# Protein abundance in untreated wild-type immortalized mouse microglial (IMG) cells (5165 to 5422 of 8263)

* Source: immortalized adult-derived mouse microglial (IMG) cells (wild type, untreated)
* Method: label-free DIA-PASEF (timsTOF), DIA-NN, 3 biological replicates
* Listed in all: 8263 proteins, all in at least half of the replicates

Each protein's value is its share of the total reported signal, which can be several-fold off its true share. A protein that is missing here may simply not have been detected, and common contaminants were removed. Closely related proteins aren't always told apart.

5165. Carmil1 (F-actin-uncapping protein LRRC16A)	21 ppm
5166. Syap1 (Synapse-associated protein 1)	21 ppm
5167. Tspan4 (Tetraspanin-4)	21 ppm
5168. C3 (Complement C3)	21 ppm
5169. Cd302 (CD302 antigen)	21 ppm
5170. Uaca (Uveal autoantigen with coiled-coil domains and ankyrin repeats)	21 ppm
5171. Hide1 (Protein HIDE1)	21 ppm
5172. Card9 (Caspase recruitment domain-containing protein 9)	21 ppm
5173. Wdr62 (WD repeat-containing protein 62)	21 ppm
5174. Itga6 (Integrin alpha-6)	21 ppm
5175. Xpr1 (Solute carrier family 53 member 1)	21 ppm
5176. Abcd4 (Lysosomal cobalamin transporter ABCD4)	21 ppm
5177. Bltp3b (Bridge-like lipid transfer protein family member 3B)	21 ppm
5178. Prkcb (Protein kinase C beta type)	21 ppm
5179. Uvrag (UV radiation resistance-associated protein)	21 ppm
5180. Pnpla2 (Patatin-like phospholipase domain-containing protein 2)	21 ppm
5181. Mtfr2 (Mitochondrial fission regulator 2)	21 ppm
5182. Srxn1 (Sulfiredoxin-1)	21 ppm
5183. Casc3 (Protein CASC3)	21 ppm
5184. Akap13 (A-kinase anchor protein 13)	21 ppm
5185. S100a6 (Protein S100-A6)	21 ppm
5186. Isg15 (Ubiquitin-like protein ISG15)	21 ppm
5187. Ubr3 (E3 ubiquitin-protein ligase UBR3)	21 ppm
5188. Lratd2 (LRAT domain-containing 1)	21 ppm
5189. Agpat1 (1-acyl-sn-glycerol-3-phosphate acyltransferase alpha)	21 ppm
5190. Lrrk2 (Leucine-rich repeat serine/threonine-protein kinase 2)	21 ppm
5191. Med4 (Mediator of RNA polymerase II transcription subunit 4)	21 ppm
5192. Il1rap (Interleukin-1 receptor accessory protein)	21 ppm
5193. Rfxap (Regulatory factor X-associated protein)	21 ppm
5194. Fgd4 (FYVE, RhoGEF and PH domain-containing protein 4)	21 ppm
5195. Rmdn1 (Regulator of microtubule dynamics protein 1)	21 ppm
5196. Atg12 (Ubiquitin-like protein ATG12)	21 ppm
5197. Pten (Phosphatidylinositol 3,4,5-trisphosphate 3-phosphatase and dual-specificity protein phosphatase PTEN)	21 ppm
5198. Vti1b (Vesicle transport through interaction with t-SNAREs homolog 1B)	21 ppm
5199. Med13l (Mediator of RNA polymerase II transcription subunit 13-like)	21 ppm
5200. Stx8 (Syntaxin-8)	21 ppm
5201. Rybp (RING1 and YY1-binding protein)	21 ppm
5202. Mcu (Calcium uniporter protein, mitochondrial)	21 ppm
5203. Mrpl54 (Large ribosomal subunit protein mL54)	21 ppm
5204. Ckap2 (Cytoskeleton-associated protein 2)	21 ppm
5205. Nfyb (Nuclear transcription factor Y subunit beta)	21 ppm
5206. Eif4enif1 (Eukaryotic translation initiation factor 4E transporter)	21 ppm
5207. Ntan1 (Protein N-terminal asparagine amidohydrolase)	21 ppm
5208. Adck1 (AarF domain-containing protein kinase 1)	21 ppm
5209. Slc25a51 (Mitochondrial nicotinamide adenine dinucleotide transporter SLC25A51)	21 ppm
5210. Taf12 (Transcription initiation factor TFIID subunit 12)	21 ppm
5211. D8Ertd738e (Leydig cell tumor 10 kDa protein homolog)	21 ppm
5212. Mtmr6 (Phosphatidylinositol-3,5-bisphosphate 3-phosphatase MTMR6)	21 ppm
5213. Map2k7 (Dual specificity mitogen-activated protein kinase kinase 7)	21 ppm
5214. Dvl2 (Segment polarity protein dishevelled homolog DVL-2)	21 ppm
5215. Smc6 (Structural maintenance of chromosomes protein 6)	21 ppm
5216. Atp2b3 (Calcium-transporting ATPase)	21 ppm
5217. Znrf2 (E3 ubiquitin-protein ligase ZNRF2)	21 ppm
5218. Rpp38 (Ribonuclease P protein subunit p38)	21 ppm
5219. Ascc1 (Activating signal cointegrator 1 complex subunit 1)	21 ppm
5220. Cd200r4 (Cell surface glycoprotein CD200 receptor 4)	21 ppm
5221. Timm8b (Mitochondrial import inner membrane translocase subunit Tim8 B)	21 ppm
5222. Stk17b (Serine/threonine-protein kinase 17B)	21 ppm
5223. Flrt2 (Leucine-rich repeat transmembrane protein FLRT2)	21 ppm
5224. Plcg1 (1-phosphatidylinositol 4,5-bisphosphate phosphodiesterase gamma-1)	21 ppm
5225. Rlim (E3 ubiquitin-protein ligase RLIM)	21 ppm
5226. Spdl1 (Protein Spindly)	21 ppm
5227. Igf2bp2 (Insulin-like growth factor 2 mRNA-binding protein 2)	21 ppm
5228. Antkmt (Adenine nucleotide translocase lysine N-methyltransferase)	21 ppm
5229. Igf1 (Insulin-like growth factor 1)	21 ppm
5230. Zdhhc6 (Palmitoyltransferase ZDHHC6)	21 ppm
5231. Rnf25 (E3 ubiquitin-protein ligase RNF25)	21 ppm
5232. Mettl7a1 (Methyltransferase-like 7A1)	21 ppm
5233. Tmem59 (Transmembrane protein 59)	21 ppm
5234. Sidt2 (SID1 transmembrane family member 2)	21 ppm
5235. Lat2 (Linker for activation of T-cells family member 2)	21 ppm
5236. Kcmf1 (E3 ubiquitin-protein ligase KCMF1)	21 ppm
5237. Igf1r (Insulin-like growth factor 1 receptor)	21 ppm
5238. Armt1 (Damage-control phosphatase ARMT1)	21 ppm
5239. Afg2b (ATPase family gene 2 protein homolog B)	21 ppm
5240. Rras (Ras-related protein R-Ras)	21 ppm
5241. Rdh14 (Retinol dehydrogenase 14)	21 ppm
5242. Braf (Serine/threonine-protein kinase B-raf)	21 ppm
5243. Sepsecs (O-phosphoseryl-tRNA(Sec) selenium transferase)	21 ppm
5244. Kat8 (Histone acetyltransferase KAT8)	21 ppm
5245. Gtpbp6 (Putative GTP-binding protein 6)	21 ppm
5246. Pex3 (Peroxisomal biogenesis factor 3)	21 ppm
5247. Plcl2 (Inactive phospholipase C-like protein 2)	21 ppm
5248. Phc2 (Polyhomeotic-like protein 2)	21 ppm
5249. Mark3 (MAP/microtubule affinity-regulating kinase 3)	21 ppm
5250. Selenon (Selenoprotein N)	21 ppm
5251. Ndor1 (NADPH-dependent diflavin oxidoreductase 1)	21 ppm
5252. Cnpy4 (Protein canopy homolog 4)	21 ppm
5253. Kdm4c (Lysine-specific demethylase 4C)	21 ppm
5254. Cyth1 (Cytohesin-1)	21 ppm
5255. Ikbke (Inhibitor of nuclear factor kappa-B kinase subunit epsilon)	21 ppm
5256. Zc3h8 (Zinc finger CCCH domain-containing protein 8)	21 ppm
5257. Ppp2r2d (Serine/threonine-protein phosphatase 2A 55 kDa regulatory subunit B delta isoform)	21 ppm
5258. Lipg (Endothelial lipase)	21 ppm
5259. Wbp4 (WW domain-binding protein 4)	21 ppm
5260. Samsn1 (SAM domain-containing protein SAMSN-1)	21 ppm
5261. Q8C5K5 (Uncharacterized protein CXorf38 homolog)	21 ppm
5262. Tsc22d2 (TSC22 domain family protein 2)	21 ppm
5263. Rnf128 (E3 ubiquitin-protein ligase RNF128)	21 ppm
5264. Actr3b (Actin-related protein 3B)	21 ppm
5265. Dnttip1 (Deoxynucleotidyltransferase terminal-interacting protein 1)	21 ppm
5266. Arid3a (AT-rich interactive domain-containing protein 3A)	21 ppm
5267. Paat (ATPase PAAT)	21 ppm
5268. Lcp2 (Lymphocyte cytosolic protein 2)	21 ppm
5269. Ubp1 (Upstream-binding protein 1)	21 ppm
5270. Sphk2 (Sphingosine kinase 2)	21 ppm
5271. Q8VE95 (UPF0598 protein C8orf82 homolog)	21 ppm
5272. Slc5a6 (Sodium-dependent multivitamin transporter)	21 ppm
5273. Slc30a1 (Proton-coupled zinc antiporter SLC30A1)	20 ppm
5274. Setd7 (Histone-lysine N-methyltransferase SETD7)	20 ppm
5275. Tnfaip8l2 (Tumor necrosis factor alpha-induced protein 8-like protein 2)	20 ppm
5276. Taf6 (Transcription initiation factor TFIID subunit 6)	20 ppm
5277. Arfip2 (Arfaptin-2)	20 ppm
5278. Csf2ra (Granulocyte-macrophage colony-stimulating factor receptor subunit alpha)	20 ppm
5279. Kif3b (Kinesin-like protein KIF3B)	20 ppm
5280. Ptpn4 (Tyrosine-protein phosphatase non-receptor type 4)	20 ppm
5281. Taok1 (Serine/threonine-protein kinase TAO1)	20 ppm
5282. Nfxl1 (Nuclear transcription factor, X-box-binding-like 1)	20 ppm
5283. Terf2ip (Telomeric repeat-binding factor 2-interacting protein 1)	20 ppm
5284. Zdhhc17 (Palmitoyltransferase ZDHHC17)	20 ppm
5285. Pex19 (Peroxisomal biogenesis factor 19)	20 ppm
5286. Fnta (Protein farnesyltransferase/geranylgeranyltransferase type-1 subunit alpha)	20 ppm
5287. Ints15 (Integrator complex subunit 15)	20 ppm
5288. Tapt1 (Transmembrane anterior posterior transformation protein 1)	20 ppm
5289. Smarcd1 (SWI/SNF-related matrix-associated actin-dependent regulator of chromatin subfamily D member 1)	20 ppm
5290. Nedd4l (E3 ubiquitin-protein ligase NEDD4-like)	20 ppm
5291. Get1 (Guided entry of tail-anchored proteins factor 1)	20 ppm
5292. Mettl9 (Protein-L-histidine N-pros-methyltransferase)	20 ppm
5293. Cog8 (Conserved oligomeric Golgi complex subunit 8)	20 ppm
5294. Ostm1 (Osteopetrosis-associated transmembrane protein 1)	20 ppm
5295. D2hgdh (D-2-hydroxyglutarate dehydrogenase, mitochondrial)	20 ppm
5296. Ankrd28 (Serine/threonine-protein phosphatase 6 regulatory ankyrin repeat subunit A)	20 ppm
5297. Tmem126b (Complex I assembly factor TMEM126B, mitochondrial)	20 ppm
5298. Ndufb7 (NADH dehydrogenase [ubiquinone] 1 beta subcomplex subunit 7)	20 ppm
5299. Ell (RNA polymerase II elongation factor ELL)	20 ppm
5300. Dpp8 (Dipeptidyl peptidase 8)	20 ppm
5301. Raet1b (Retinoic acid early-inducible protein 1-beta)	20 ppm
5302. Rbm45 (RNA-binding protein 45)	20 ppm
5303. Mbd1 (Methyl-CpG-binding domain protein 1)	20 ppm
5304. Topors (E3 ubiquitin-protein ligase Topors)	20 ppm
5305. Slc25a32 (Solute carrier family 25 member 32)	20 ppm
5306. Rapgef6 (Rap guanine nucleotide exchange factor (GEF) 6)	20 ppm
5307. Dtl (Denticleless protein homolog)	20 ppm
5308. Entpd6 (Ectonucleoside triphosphate diphosphohydrolase 6)	20 ppm
5309. Pex10 (Peroxisome biogenesis factor 10)	20 ppm
5310. Rilpl2 (RILP-like protein 2)	20 ppm
5311. Plpp6 (Polyisoprenoid diphosphate/phosphate phosphohydrolase PLPP6)	20 ppm
5312. Tut7 (Terminal uridylyltransferase 7)	20 ppm
5313. Mpv17l2 (Mpv17-like protein 2)	20 ppm
5314. Rhbdd1 (Rhomboid-related protein 4)	20 ppm
5315. Glipr2 (Golgi-associated plant pathogenesis-related protein 1)	20 ppm
5316. Phaf1 (Phagosome assembly factor 1)	20 ppm
5317. Gtf2h3 (General transcription factor IIH subunit 3)	20 ppm
5318. Rnf10 (E3 ubiquitin-protein ligase RNF10)	20 ppm
5319. Trmt11 (tRNA (guanine(10)-N(2))-methyltransferase TRMT11)	20 ppm
5320. Smg7 (Nonsense-mediated mRNA decay factor SMG7)	20 ppm
5321. Irf2bp1 (Interferon regulatory factor 2-binding protein 1)	20 ppm
5322. Eef2kmt (Protein-lysine N-methyltransferase EEF2KMT)	20 ppm
5323. Nab1 (NGFI-A-binding protein 1)	20 ppm
5324. Cdc20 (Cell division cycle protein 20 homolog)	20 ppm
5325. 1700030K09Rik (RIKEN cDNA 1700030K09 gene)	20 ppm
5326. Bmpr2 (Bone morphogenetic protein receptor type-2)	20 ppm
5327. Cblb (E3 ubiquitin-protein ligase CBL-B)	20 ppm
5328. Coq4 (Ubiquinone biosynthesis protein COQ4 homolog, mitochondrial)	20 ppm
5329. Taf9 (Transcription initiation factor TFIID subunit 9)	20 ppm
5330. Slc30a5 (Proton-coupled zinc antiporter SLC30A5)	20 ppm
5331. Kdm6a (Lysine-specific demethylase 6A)	20 ppm
5332. Wnk3 (Serine/threonine-protein kinase WNK3)	20 ppm
5333. Klhl22 (Kelch-like protein 22)	20 ppm
5334. Aven (Cell death regulator Aven)	20 ppm
5335. Aebp2 (Zinc finger protein AEBP2)	20 ppm
5336. Prorsd1 (Prolyl-tRNA synthetase associated domain-containing protein 1)	20 ppm
5337. Tspan13 (Tetraspanin-13)	20 ppm
5338. Sh3bp1 (SH3 domain-binding protein 1)	20 ppm
5339. Cep350 (Centrosome-associated protein 350)	20 ppm
5340. Zmym2 (Zinc finger MYM-type protein 2)	20 ppm
5341. Sirt7 (NAD-dependent protein deacetylase sirtuin-7)	20 ppm
5342. Lclat1 (Lysocardiolipin acyltransferase 1)	20 ppm
5343. Eapp (E2F-associated phosphoprotein)	20 ppm
5344. Inpp4a (Inositol polyphosphate-4-phosphatase type I A)	20 ppm
5345. Limk2 (LIM domain kinase 2)	20 ppm
5346. Fastkd1 (FAST kinase domain-containing protein 1, mitochondrial)	20 ppm
5347. Fiz1 (Flt3-interacting zinc finger protein 1)	20 ppm
5348. Acacb (Acetyl-CoA carboxylase 2)	20 ppm, detected in 2 of 3
5349. Txnrd3 (Thioredoxin reductase 3)	20 ppm
5350. Uqcc2 (Ubiquinol-cytochrome c reductase complex assembly factor 2)	20 ppm
5351. Rab29 (Ras-related protein Rab-7L1)	20 ppm
5352. Zyx (Zyxin)	20 ppm
5353. Angel2 (Protein angel homolog 2)	20 ppm
5354. Lamtor4 (Ragulator complex protein LAMTOR4)	20 ppm
5355. Syne3 (Nesprin-3)	20 ppm
5356. Tmem181a (Transmembrane protein 181A)	20 ppm
5357. Sppl2b (Signal peptide peptidase-like 2B)	20 ppm
5358. Idua (Alpha-L-iduronidase)	20 ppm
5359. Brip1 (Fanconi anemia group J protein homolog)	20 ppm
5360. Bag5 (BAG family molecular chaperone regulator 5)	20 ppm
5361. Dnase1l1 (Deoxyribonuclease-1-like 1)	20 ppm
5362. Cep43 (Centrosomal protein 43)	20 ppm
5363. Mtmr9 (Myotubularin-related protein 9)	20 ppm
5364. Nudt3 (Diphosphoinositol polyphosphate phosphohydrolase 1)	20 ppm
5365. Hook2 (Protein Hook homolog 2)	20 ppm
5366. Cant1 (Soluble calcium-activated nucleotidase 1)	20 ppm
5367. Gls2 (Glutaminase liver isoform, mitochondrial)	20 ppm
5368. Stx6 (Syntaxin-6)	20 ppm
5369. Eif4ebp2 (Eukaryotic translation initiation factor 4E-binding protein 2)	20 ppm
5370. Ric1 (Guanine nucleotide exchange factor subunit RIC1)	20 ppm
5371. Ndufaf5 (Arginine-hydroxylase NDUFAF5, mitochondrial)	20 ppm
5372. G6pc3 (Glucose-6-phosphatase 3)	20 ppm
5373. Prpf39 (Pre-mRNA-processing factor 39)	20 ppm
5374. Alg11 (GDP-Man:Man(3)GlcNAc(2)-PP-Dol alpha-1,2-mannosyltransferase)	20 ppm
5375. Bmal1 (Basic helix-loop-helix ARNT-like protein 1)	20 ppm
5376. Nenf (Neudesin)	20 ppm
5377. Rbm33 (RNA-binding protein 33)	20 ppm
5378. Lztr1 (Leucine-zipper-like transcriptional regulator 1)	20 ppm
5379. Inpp5k (Inositol polyphosphate 5-phosphatase K)	20 ppm
5380. Mknk1 (MAP kinase-interacting serine/threonine-protein kinase 1)	20 ppm
5381. Trps1 (Zinc finger transcription factor Trps1)	20 ppm
5382. Uros (Uroporphyrinogen-III synthase)	20 ppm
5383. Pcdh15 (Protocadherin-15)	20 ppm
5384. Tbc1d8b (TBC1 domain family member 8B)	20 ppm
5385. Pdcd2l (Programmed cell death protein 2-like)	20 ppm
5386. Ints12 (Integrator complex subunit 12)	19 ppm
5387. Mdp1 (Magnesium-dependent phosphatase 1)	19 ppm
5388. Ankrd11 (Ankyrin repeat domain-containing protein 11)	19 ppm
5389. Parp14 (Protein mono-ADP-ribosyltransferase PARP14)	19 ppm
5390. Gstm5 (Glutathione S-transferase Mu 5)	19 ppm
5391. Arhgap12 (Rho GTPase-activating protein 12)	19 ppm
5392. Gpatch1 (G patch domain-containing protein 1)	19 ppm
5393. Gtpbp10 (GTP-binding protein 10)	19 ppm
5394. Gtpbp3 (5-taurinomethyluridine-[tRNA] synthase subunit GTPB3, mitochondrial)	19 ppm
5395. Rmc1 (Regulator of MON1-CCZ1 complex)	19 ppm
5396. Sc5d (Lathosterol oxidase)	19 ppm
5397. Ada (Adenosine deaminase)	19 ppm
5398. Mbtps2 (Membrane-bound transcription factor site-2 protease)	19 ppm
5399. Calcoco1 (Calcium-binding and coiled-coil domain-containing protein 1)	19 ppm
5400. Znf451 (E3 SUMO-protein ligase ZNF451)	19 ppm
5401. Rab12 (Ras-related protein Rab-12)	19 ppm
5402. Tm7sf3 (Transmembrane 7 superfamily member 3)	19 ppm
5403. Prorp (Mitochondrial ribonuclease P catalytic subunit)	19 ppm
5404. Dusp22 (Dual specificity protein phosphatase 22)	19 ppm
5405. Slc25a16 (Solute carrier family 25 member 16)	19 ppm
5406. Rnpc3 (RNA-binding region-containing protein 3)	19 ppm
5407. Lamtor5 (Ragulator complex protein LAMTOR5)	19 ppm
5408. Slc9a6 (Sodium/hydrogen exchanger 6)	19 ppm
5409. Hck (Tyrosine-protein kinase HCK)	19 ppm
5410. Tlk2 (Serine/threonine-protein kinase tousled-like 2)	19 ppm
5411. Ect2 (Protein ECT2)	19 ppm
5412. Slc25a40 (Mitochondrial glutathione transporter SLC25A40)	19 ppm
5413. Vwf (von Willebrand factor)	19 ppm
5414. Stx17 (Syntaxin-17)	19 ppm
5415. Pdss1 (All trans-polyprenyl-diphosphate synthase PDSS1)	19 ppm
5416. Trpm7 (Transient receptor potential cation channel subfamily M member 7)	19 ppm
5417. Nf1 (Neurofibromin)	19 ppm
5418. Tfb2m (Dimethyladenosine transferase 2, mitochondrial)	19 ppm
5419. Rnf216 (E3 ubiquitin-protein ligase RNF216)	19 ppm
5420. Alkbh4 (Alpha-ketoglutarate-dependent dioxygenase alkB homolog 4)	19 ppm
5421. Fahd1 (Oxaloacetate tautomerase FAHD1, mitochondrial)	19 ppm
5422. Sun1 (SUN domain-containing protein 1)	19 ppm